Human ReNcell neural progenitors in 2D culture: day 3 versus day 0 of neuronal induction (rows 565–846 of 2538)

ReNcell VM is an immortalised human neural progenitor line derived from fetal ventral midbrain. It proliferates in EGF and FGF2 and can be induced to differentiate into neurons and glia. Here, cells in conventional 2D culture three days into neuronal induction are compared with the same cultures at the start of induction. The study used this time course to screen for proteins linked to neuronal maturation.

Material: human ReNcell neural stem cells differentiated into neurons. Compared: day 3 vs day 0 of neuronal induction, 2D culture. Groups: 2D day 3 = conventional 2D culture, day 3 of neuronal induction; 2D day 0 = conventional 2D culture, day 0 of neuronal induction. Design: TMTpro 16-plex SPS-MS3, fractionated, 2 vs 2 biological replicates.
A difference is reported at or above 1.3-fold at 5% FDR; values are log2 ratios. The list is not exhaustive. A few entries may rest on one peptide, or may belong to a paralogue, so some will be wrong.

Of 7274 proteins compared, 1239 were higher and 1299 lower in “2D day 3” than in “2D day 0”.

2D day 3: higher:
gene	log2 fold change	replicates agreeing	q
MAP1B	+1.3	2/2	0.004
PTPRS	+1.3	2/2	0.004
GALC	+1.3	2/2	0.006
QPRT	+1.3	2/2	0.03
DNASE2	+1.3	2/2	0.009
IRF9	+1.2	2/2	0.01
RHBDF1	+1.2	2/2	0.006
CTSF	+1.2	2/2	0.01
LSAMP	+1.2	2/2	0.007
LRIG1	+1.2	2/2	0.003
GFAP	+1.2	2/2	0.007
SIDT2	+1.2	2/2	0.03
BAIAP3	+1.2	2/2	0.007
NXN	+1.2	2/2	0.007
HS1BP3	+1.2	2/2	0.004
GNAZ	+1.2	2/2	0.02
CTBS	+1.2	2/2	0.006
OTUD1	+1.2	2/2	0.01
SAMD8	+1.2	2/2	0.01
GCA	+1.2	2/2	0.005
PEX26	+1.2	2/2	0.008
GPR37L1	+1.2	2/2	0.008
SELENBP1	+1.2	2/2	0.004
ADD1	+1.2	2/2	0.009
JAKMIP2	+1.2	2/2	0.005
GPC2	+1.2	2/2	0.003
TRIM47	+1.2	2/2	0.008
GNG2	+1.2	2/2	0.02
LIMCH1	+1.2	2/2	0.003
SUGCT	+1.2	2/2	0.007
DHRS1	+1.2	2/2	0.005
TIMP2	+1.2	2/2	0.006
USP30	+1.2	2/2	0.009
RAB6B	+1.2	2/2	0.007
PLSCR3	+1.2	2/2	0.01
CLCN6	+1.2	2/2	0.005
RFTN1	+1.2	2/2	0.006
DNALI1	+1.2	2/2	0.005
MAP1A	+1.2	2/2	0.004
SMPD1	+1.2	2/2	0.006
AHNAK	+1.2	2/2	0.006
TAOK3	+1.2	2/2	0.01
GSTM4	+1.2	2/2	0.006
C18orf32	+1.2	2/2	0.008
SALL2	+1.2	2/2	0.009
EHD2	+1.2	2/2	0.004
TMEM65	+1.2	2/2	0.006
ACOT8	+1.2	2/2	0.04
SRGAP3	+1.2	2/2	0.006
IFIT1	+1.2	2/2	0.01
GAB1	+1.2	2/2	0.005
REEP6	+1.2	2/2	0.02
SH3BGRL	+1.2	2/2	0.01
PDE3A	+1.2	2/2	0.003
CYHR1	+1.2	2/2	0.01
RAB4B	+1.2	2/2	0.008
FAM167A	+1.2	2/2	0.007
ACYP2	+1.2	2/2	0.01
SLIT1	+1.2	2/2	0.009
NBEA	+1.2	2/2	0.01
PPP2R5B	+1.2	2/2	0.01
CRYL1	+1.2	2/2	0.02
CYRIA	+1.2	2/2	0.006
DLG5	+1.2	2/2	0.004
AGPAT3	+1.1	2/2	0.01
HTRA1	+1.1	2/2	0.02
SYNC	+1.1	2/2	0.003
ALDH2	+1.1	2/2	0.008
PRCP	+1.1	2/2	0.008
SRR	+1.1	2/2	0.009
PCSK1N	+1.1	2/2	0.007
RFX4	+1.1	2/2	0.005
CPE	+1.1	2/2	0.01
CFI	+1.1	2/2	0.007
MRC2	+1.1	2/2	0.008
SLIT2	+1.1	2/2	0.004
SRGAP1	+1.1	2/2	0.007
ALDH4A1	+1.1	2/2	0.01
TATDN3	+1.1	2/2	0.01
ISG15	+1.1	2/2	0.005
JUP	+1.1	2/2	0.02
EPB41L5	+1.1	2/2	0.005
CKB	+1.1	2/2	0.01
ACSF2	+1.1	2/2	0.008
KCTD21	+1.1	2/2	0.007
SEMA4B	+1.1	2/2	0.009
SLC67A1	+1.1	2/2	0.005
ZNF703	+1.1	2/2	0.004
H1-10	+1.1	2/2	0.006
CPVL	+1.1	2/2	0.02
PIK3C2B	+1.1	2/2	0.003
WDR47	+1.1	2/2	0.01
PTPRE	+1.1	2/2	0.008
CSAD	+1.1	2/2	0.01
DAAM1	+1.1	2/2	0.004
LLGL1	+1.1	2/2	0.01
STARD3	+1.1	2/2	0.005
GPC4	+1.1	2/2	0.01
GDAP1	+1.1	2/2	0.007
DDAH1	+1.1	2/2	0.02
GDI1	+1.1	2/2	0.01
PRKG1	+1.1	2/2	0.02
SIAE	+1.1	2/2	0.01
TRIM2	+1.1	2/2	0.006
DIPK2A	+1.1	2/2	0.005
MARCKS	+1.1	2/2	0.004
FBLL1	+1.1	2/2	0.008
RAB30	+1.1	2/2	0.01
PTGDS	+1.1	2/2	0.01
WWOX	+1.1	2/2	0.008
EXD2	+1.1	2/2	0.006
MAGED1	+1.1	2/2	0.004
TMEM106B	+1.1	2/2	0.004
PXYLP1	+1.1	2/2	0.02
NPC2	+1.1	2/2	0.03
NLGN2	+1.1	2/2	0.009
PAX6	+1.1	2/2	0.007
CRB2	+1.1	2/2	0.006
ANKRD45	+1.1	2/2	0.006
DIRAS2	+1.1	2/2	0.01
DENND5A	+1.1	2/2	0.02
STON1	+1.1	2/2	0.008
P2RX4	+1.1	2/2	0.007
CADM4	+1.1	2/2	0.005
PLCD3	+1.1	2/2	0.007
PTPRA	+1.1	2/2	0.008
PARD3B	+1.0	2/2	0.02
NFIB	+1.0	2/2	0.004
ZDHHC4	+1.0	2/2	0.04
LIPA	+1.0	2/2	0.004
WDFY3	+1.0	2/2	0.009
SAT2	+1.0	2/2	0.01
KDM6B	+1.0	2/2	0.01
CCDC85C	+1.0	2/2	0.007
TBC1D32	+1.0	2/2	0.008
SOX6	+1.0	2/2	0.004
FYN	+1.0	2/2	0.01
ABLIM1	+1.0	2/2	0.009
ACVR2B	+1.0	2/2	0.007
H6PD	+1.0	2/2	0.01
MTM1	+1.0	2/2	0.006

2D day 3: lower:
symbol	log2 fold change	replicates agreeing	q
PDCD2	-1.1	2/2	0.04
JUND	-1.1	2/2	0.007
SDAD1	-1.1	2/2	0.003
SLAIN1	-1.1	2/2	0.006
NOP14	-1.1	2/2	0.004
RFFL	-1.1	2/2	0.004
FBXO9	-1.1	2/2	0.003
POLR1A	-1.1	2/2	0.003
RNASEH2A	-1.1	2/2	0.007
SBNO1	-1.1	2/2	0.003
ALKBH1	-1.1	2/2	0.02
MSH6	-1.1	2/2	0.003
EHD4	-1.1	2/2	0.003
DDX28	-1.1	2/2	0.006
ELL	-1.1	2/2	0.009
POMP	-1.1	2/2	0.004
CEMIP2	-1.1	2/2	0.006
RFC2	-1.1	2/2	0.01
LDLR	-1.1	2/2	0.009
EZH2	-1.1	2/2	0.006
BOP1	-1.1	2/2	0.005
CHST11	-1.1	2/2	0.02
POLR1F	-1.1	2/2	0.005
SMC2	-1.1	2/2	0.004
NOP16	-1.1	2/2	0.003
HIRIP3	-1.1	2/2	0.007
ANK1	-1.1	2/2	0.004
FDX1	-1.0	2/2	0.006
TTC4	-1.0	2/2	0.003
YTHDF2	-1.0	2/2	0.02
TELO2	-1.0	2/2	0.007
UTP14A	-1.0	2/2	0.006
SLC39A14	-1.0	2/2	0.006
TXLNG	-1.0	2/2	0.004
TMSB10	-1.0	2/2	0.03
NSRP1	-1.0	2/2	0.007
GRSF1	-1.0	2/2	0.006
PTAR1	-1.0	2/2	0.005
NPM3	-1.0	2/2	0.02
RLIM	-1.0	2/2	0.01
RSL24D1	-1.0	2/2	0.02
DDX20	-1.0	2/2	0.004
TNRC6A	-1.0	2/2	0.005
NLE1	-1.0	2/2	0.004
BRMS1	-1.0	2/2	0.003
PLS1	-1.0	2/2	0.005
ZNF106	-1.0	2/2	0.005
FBXL12	-1.0	2/2	0.007
NSD2	-1.0	2/2	0.003
FAM32A	-1.0	2/2	0.003
UTP18	-1.0	2/2	0.003
KEAP1	-1.0	2/2	0.03
SPAG7	-1.0	2/2	0.007
VAV3	-1.0	2/2	0.01
CLNS1A	-1.0	2/2	0.02
PDCL3	-1.0	2/2	0.003
SRPK1	-1.0	2/2	0.008
RPS21	-1.0	2/2	0.02
NOB1	-1.0	2/2	0.005
DNAJA1	-1.0	2/2	0.005
SFRP1	-1.0	2/2	0.05
PLIN2	-1.0	2/2	0.009
SUZ12	-1.0	2/2	0.006
NOLC1	-1.0	2/2	0.004
CSDE1	-1.0	2/2	0.003
DNAJC7	-1.0	2/2	0.004
MTFR1	-1.0	2/2	0.01
DDX56	-1.0	2/2	0.003
MDC1	-1.0	2/2	0.007
TP53	-1.0	2/2	0.009
G3BP1	-1.0	2/2	0.004
NXT1	-1.0	2/2	0.02
TIMM13	-1.0	2/2	0.007
SQSTM1	-1.0	2/2	0.005
USP13	-1.0	2/2	0.006
NOL11	-1.0	2/2	0.004
FCF1	-1.0	2/2	0.05
C9orf40	-1.0	2/2	0.02
DDX5	-1.0	2/2	0.005
FKBP14	-1.0	2/2	0.008
SSNA1	-1.0	2/2	0.006
CAMK4	-1.0	2/2	0.006
WDR3	-1.0	2/2	0.005
PPAN	-1.0	2/2	0.005
GLB1L2	-1.0	2/2	0.02
TRAF4	-1.0	2/2	0.005
INS	-1.0	2/2	0.03
ZMAT3	-1.0	2/2	0.008
CWC25	-1.0	2/2	0.008
ITGB1BP1	-1.0	2/2	0.01
DPH1	-1.0	2/2	0.004
REEP4	-1.0	2/2	0.01
TRMT6	-1.0	2/2	0.006
BYSL	-1.0	2/2	0.004
NANP	-1.0	2/2	0.01
EXOSC9	-1.0	2/2	0.008
CHAC2	-1.0	2/2	0.004
RFC5	-1.0	2/2	0.007
NPRL3	-1.0	2/2	0.007
MLH1	-1.0	2/2	0.004
RFC4	-1.0	2/2	0.003
IMPDH1	-1.0	2/2	0.004
PUM3	-0.9	2/2	0.005
CCDC137	-0.9	2/2	0.005
GGNBP2	-0.9	2/2	0.04
ZNHIT6	-0.9	2/2	0.004
PES1	-0.9	2/2	0.007
TOE1	-0.9	2/2	0.03
HSPBP1	-0.9	2/2	0.005
POLR2L	-0.9	2/2	0.05
DIXDC1	-0.9	2/2	0.01
WDCP	-0.9	2/2	0.009
CRIPT	-0.9	2/2	0.005
POLR2H	-0.9	2/2	0.01
PTPN14	-0.9	2/2	0.005
SNED1	-0.9	2/2	0.01
HMOX1	-0.9	2/2	0.007
DNTTIP2	-0.9	2/2	0.004
RRP15	-0.9	2/2	0.005
ZNF700	-0.9	2/2	0.005
RPIA	-0.9	2/2	0.03
TTI1	-0.9	2/2	0.008
ZNF639	-0.9	2/2	0.02
ACTR8	-0.9	2/2	0.01
EIF1	-0.9	2/2	0.006
NGDN	-0.9	2/2	0.007
NIP7	-0.9	2/2	0.007
RNASEH2B	-0.9	2/2	0.007
RTTN	-0.9	2/2	0.004
SAAL1	-0.9	2/2	0.01
CDR2	-0.9	2/2	0.009
NEFM	-0.9	2/2	0.005
QSER1	-0.9	2/2	0.006
M6PR	-0.9	2/2	0.01
UXT	-0.9	2/2	0.007
ADSS2	-0.9	2/2	0.007
UTP6	-0.9	2/2	0.02
HSPH1	-0.9	2/2	0.006
RANGAP1	-0.9	2/2	0.004
LAMA4	-0.9	2/2	0.03
DNAJB6	-0.9	2/2	0.05